Zea mays LOC103635817 (Phosphoglycerate kinase)

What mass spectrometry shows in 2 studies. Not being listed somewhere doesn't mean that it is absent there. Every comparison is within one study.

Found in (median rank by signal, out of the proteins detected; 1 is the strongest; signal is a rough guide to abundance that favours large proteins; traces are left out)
leaf	#120 of 1400 (2 studies, 67 to 160)
root	#710 of 1000 (1 study)

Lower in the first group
PEG osmotic stress vs control in tolerant line — leaves of popcorn maize seedlings of the osmotic-tolerant inbred line 1824-2 — 3.3-fold (n=3)
PEG osmotic stress vs control in sensitive line — leaves of popcorn maize seedlings of the osmotic-sensitive inbred line 1877-3 — 5.7-fold (n=3)